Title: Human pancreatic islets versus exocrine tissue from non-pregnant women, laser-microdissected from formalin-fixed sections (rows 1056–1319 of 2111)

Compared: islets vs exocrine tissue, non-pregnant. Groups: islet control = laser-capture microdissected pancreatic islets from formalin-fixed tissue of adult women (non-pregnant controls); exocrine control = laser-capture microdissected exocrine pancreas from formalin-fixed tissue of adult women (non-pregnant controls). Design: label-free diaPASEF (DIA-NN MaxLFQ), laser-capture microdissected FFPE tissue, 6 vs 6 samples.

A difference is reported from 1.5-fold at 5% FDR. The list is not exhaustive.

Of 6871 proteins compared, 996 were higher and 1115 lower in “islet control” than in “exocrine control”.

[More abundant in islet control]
PTBP2 [Q9UKA9]: 1.9x; SERINC1 [Q9NRX5]: 1.9x; SNX29 [Q8TEQ0]: 1.9x; GLS [O94925]: 1.9x; RAB9B [Q9NP90]: 1.9x; ATP6V1C1 [P21283]: 1.9x; TRIM3 [O75382]: 1.9x; DYNC2H1 [Q8NCM8]: 1.9x; PTK7 [Q13308]: 1.9x; NCALD [P61601]: 1.9x; DTX3 [Q8N9I9]: 1.9x; BBS1 [Q8NFJ9]: 1.9x; SRPK2 [P78362]: 1.9x; KIF13A [Q9H1H9]: 1.9x; DENND11 [A4D1U4]: 1.9x; PPIP5K1 [Q6PFW1]: 1.9x; CAMK2G [Q13555]: 1.9x; PCDHA6/PCDHA8 [Q9UN73]: 1.9x; PMVK [Q15126]: 1.9x; TSPYL4 [Q9UJ04]: 1.9x; PTBP3 [O95758]: 1.9x; FUCA1 [P04066]: 1.9x; HCFC2 [Q9Y5Z7]: 1.9x; HECTD4 [Q9Y4D8]: 1.9x; RAB3GAP2 [Q9H2M9]: 1.9x; GNPDA2 [Q8TDQ7]: 1.9x.
DNAJB9 [Q9UBS3]: 1.9x; ACACB [O00763]: 1.9x; NCDN [Q9UBB6]: 1.9x; EPDR1 [Q9UM22]: 1.9x; MTFR1L [Q9H019]: 1.9x; HEXA [P06865]: 1.9x; RBFOX2/RBFOX1 [O43251]: 1.9x; SENP7 [Q9BQF6]: 1.9x; MYO5A [Q9Y4I1]: 1.9x; SYNJ1 [O43426]: 1.9x; PDXP [Q96GD0]: 1.9x; DDHD2 [O94830]: 1.9x; GOLM2 [Q6P4E1]: 1.9x; MTCH1 [Q9NZJ7]: 1.9x; NSUN3 [Q9H649]: 1.9x; CKMT2 [P17540]: 1.9x; TTC39B [Q5VTQ0]: 1.9x; DNAJC6 [O75061]: 1.9x; C2CD4A [Q8NCU7]: 1.9x; CHD6 [Q8TD26]: 1.9x; BAG2 [O95816]: 1.9x; ZDHHC17 [Q8IUH5]: 1.8x; HARS2 [P49590]: 1.8x; LNPK [Q9C0E8]: 1.8x; ATP2C1 [P98194]: 1.8x; PPP6R2 [O75170]: 1.8x.
NCKIPSD [Q9NZQ3]: 1.8x; CAMLG [P49069]: 1.8x; ELOC [Q15369]: 1.8x; SRCIN1 [Q9C0H9]: 1.8x; ABCB6 [Q9NP58]: 1.8x; PEX26 [Q7Z412]: 1.8x; PYGO2 [Q9BRQ0]: 1.8x; ALKBH7 [Q9BT30]: 1.8x; THNSL1 [Q8IYQ7]: 1.8x; DYNC2I2 [Q96EX3]: 1.8x; TMEM177 [Q53S58]: 1.8x; GPSM1 [Q86YR5]: 1.8x; ATP2B2 [Q01814]: 1.8x; LETMD1 [Q6P1Q0]: 1.8x; MFN2 [O95140]: 1.8x; ZC3HAV1L [Q96H79]: 1.8x; SLC4A7 [Q9Y6M7]: 1.8x; NF1 [P21359]: 1.8x; ABHD17A [Q96GS6]: 1.8x; SLC38A10 [Q9HBR0]: 1.8x; MSI2 [Q96DH6]: 1.8x; NECTIN1 [Q15223]: 1.8x; DHX30 [Q7L2E3]: 1.8x; SLC25A14 [O95258]: 1.8x; FRYL [O94915]: 1.8x; FBLL1 [A6NHQ2]: 1.8x.
CHPF2 [Q9P2E5]: 1.8x; TERF2IP [Q9NYB0]: 1.8x; KCTD8 [Q6ZWB6]: 1.8x; PRMT6 [Q96LA8]: 1.8x; PVR [P15151]: 1.8x; PBXIP1 [Q96AQ6]: 1.8x; ZC3H6 [P61129]: 1.8x; APOL2 [Q9BQE5]: 1.8x; UNC119 [Q13432]: 1.8x; CD82 [P27701]: 1.8x; OSBPL6 [Q9BZF3]: 1.8x; ARHGAP35 [Q9NRY4]: 1.8x; RAB3IP [Q96QF0]: 1.8x; ATF2 [P15336]: 1.8x; ZKSCAN1 [P17029]: 1.8x; FBXL15 [Q9H469]: 1.8x; VWF [P04275]: 1.8x; TSPAN3 [O60637]: 1.8x; SLC30A9 [Q6PML9]: 1.8x; PIGQ [Q9BRB3]: 1.8x; B4GAT1 [O43505]: 1.8x; KIFBP [Q96EK5]: 1.8x; B3GALT6 [Q96L58]: 1.8x; POMT2 [Q9UKY4]: 1.8x; PSPC1 [Q8WXF1]: 1.8x; FAM120C [Q9NX05]: 1.8x.
ACTR3B [Q9P1U1]: 1.8x; MECP2 [P51608]: 1.8x; ABCB1 [P08183]: 1.8x; RPRD1A [Q96P16]: 1.8x; GPX3 [P22352]: 1.8x; SSBP2 [P81877]: 1.8x; LIMCH1 [Q9UPQ0]: 1.8x; MCF2L [O15068]: 1.7x; FAR1 [Q8WVX9]: 1.7x; KRIT1 [O00522]: 1.7x; RFX3 [P48380]: 1.7x; NUDT16L1 [Q9BRJ7]: 1.7x; ANKRD13D [Q6ZTN6]: 1.7x; SNX27 [Q96L92]: 1.7x; EFHD1 [Q9BUP0]: 1.7x; ELAPOR1 [Q6UXG2]: 1.7x; CYP4V2 [Q6ZWL3]: 1.7x; APOO [Q9BUR5]: 1.7x; PHC2 [Q8IXK0]: 1.7x; TXNRD1 [Q16881]: 1.7x; RPA2 [P15927]: 1.7x; POMGNT1 [Q8WZA1]: 1.7x; GNL1 [P36915]: 1.7x; F8A1 [P23610]: 1.7x; PLOD3 [O60568]: 1.7x; PPME1 [Q9Y570]: 1.7x.
GNAI2 [P04899]: 1.7x; TTC8 [Q8TAM2]: 1.7x.

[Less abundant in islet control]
EIF2S3 [P41091]: 2.1x; PTGIS [Q16647]: 2.1x; CASP6 [P55212]: 2.1x; CD44 [P16070]: 2.1x; OGN [P20774]: 2.1x; SH3BP4 [Q9P0V3]: 2.1x; NDRG2 [Q9UN36]: 2.1x; HOGA1 [Q86XE5]: 2.1x; ITPR2 [Q14571]: 2.1x; RPL15 [P61313]: 2.1x; DUSP22 [Q9NRW4]: 2.1x; GGH [Q92820]: 2.1x; CAPN6 [Q9Y6Q1]: 2.1x; FAM171A2 [A8MVW0]: 2.1x; ALDH1A3 [P47895]: 2.1x.
RCC1 [P18754]: 2.1x; PRDX6 [P30041]: 2.1x; SELENOS [Q9BQE4]: 2.1x; ALG9 [Q9H6U8]: 2.1x; FHIP1A [Q05DH4]: 2.1x; SRPRA [P08240]: 2.1x; PDIA6 [Q15084]: 2.1x; THAP12 [O43422]: 2x; PGGHG [Q32M88]: 2x; SEMA3B [Q13214]: 2x; HGD [Q93099]: 2x; ADD3 [Q9UEY8]: 2x; GSTT1 [P30711]: 2x; RNPEP [Q9H4A4]: 2x; CADPS2 [Q86UW7]: 2x.
CLDN3 [O15551]: 2x; ADD1 [P35611]: 2x; ZNRD2 [O60232]: 2x; PRPH [P41219]: 2x; PTRH2 [Q9Y3E5]: 2x; PTER [Q96BW5]: 2x; JUN [P05412]: 2x; ARF6 [P62330]: 2x; SND1 [Q7KZF4]: 2x; EIF2S2 [P20042]: 2x; RPS17 [P08708]: 2x; KANK4 [Q5T7N3]: 2x; PDK2 [Q15119]: 2x; TMEM205 [Q6UW68]: 2x; COPZ2 [Q9P299]: 2x.
ABCA8 [O94911]: 2x; C1RL [Q9NZP8]: 2x; SEC24A [O95486]: 2x; APOBR [Q0VD83]: 2x; GFPT1 [Q06210]: 2x; LENG9 [Q96B70]: 2x; LDHAL6B [Q9BYZ2]: 2x; ALG6 [Q9Y672]: 2x; QPCTL [Q9NXS2]: 2x; IGKC [P01834]: 2x; TMBIM1 [Q969X1]: 2x; DHRSX [Q8N5I4]: 2x; TRIM25 [Q14258]: 2x; CRYBG1 [Q9Y4K1]: 2x; EPPK1 [P58107]: 2x.
MPI [P34949]: 2x; ADGRE5 [P48960]: 2x; BAIAP2L1 [Q9UHR4]: 2x; SSR2 [P43308]: 2x; TMPO [P42167]: 2x; UBA7 [P41226]: 2x; TUBB6 [Q9BUF5]: 2x; SLC25A19 [Q9HC21]: 2x; JUP [P14923]: 2x; NOTCH2 [Q04721]: 2x; SEC11A [P67812]: 2x; RPS7 [P62081]: 2x; BRPF1 [P55201]: 2x; RRAS2 [P62070]: 2x; PCK2 [Q16822]: 2x.
RPS23 [P62266]: 2x; SERPINA12 [Q8IW75]: 2x; EEF1B2 [P24534]: 2x; NFIC [P08651]: 2x; SUCLG2 [Q96I99]: 2x; RIDA [P52758]: 2x; CCDC25 [Q86WR0]: 2x; FAHD2A [Q96GK7]: 2x; HSD17B11 [Q8NBQ5]: 2x; RRS1 [Q15050]: 1.9x; FMO1 [Q01740]: 1.9x; COL5A2 [P05997]: 1.9x; MTHFD2 [P13995]: 1.9x; PNPLA2 [Q96AD5]: 1.9x; MCM4 [P33991]: 1.9x.
AHNAK [Q09666]: 1.9x; SEPHS2 [Q99611]: 1.9x; STS [P08842]: 1.9x; ABCC6 [O95255]: 1.9x; ADH1B [P00325]: 1.9x; ALG3 [Q92685]: 1.9x; TRPM4 [Q8TD43]: 1.9x; WNK2 [Q9Y3S1]: 1.9x; ALAD [P13716]: 1.9x; GMDS [O60547]: 1.9x; FLRT2 [O43155]: 1.9x; DNAJB11 [Q9UBS4]: 1.9x; ALDH3A2 [P51648]: 1.9x; DBT [P11182]: 1.9x; NOL10 [Q9BSC4]: 1.9x.
LBR [Q14739]: 1.9x; NCK2 [O43639]: 1.9x; NHSL3 [Q9P206]: 1.9x; CCDC8 [Q9H0W5]: 1.9x; SEL1L [Q9UBV2]: 1.9x; ITGB4 [P16144]: 1.9x; PLCD1 [P51178]: 1.9x; MIX23 [Q4VC31]: 1.9x; HAAO [P46952]: 1.9x; CNDP2 [Q96KP4]: 1.9x; HSPA5 [P11021]: 1.9x; RBPMS [Q93062]: 1.9x; ARRB1 [P49407]: 1.9x; NDUFA4 [O00483]: 1.9x; ABCE1 [P61221]: 1.9x.
RNASET2 [O00584]: 1.9x; BLTP3A [Q6BDS2]: 1.9x; S100A6 [P06703]: 1.9x; DRG1 [Q9Y295]: 1.9x; APCS [P02743]: 1.9x; NOMO2 [Q5JPE7]: 1.9x; ALG13 [Q9NP73]: 1.9x; SULT1A1 [P50225]: 1.9x; APRT [P07741]: 1.9x; EEF1A1P5 [Q5VTE0]: 1.9x; SVIL [O95425]: 1.9x; CTNNA2 [P26232]: 1.9x.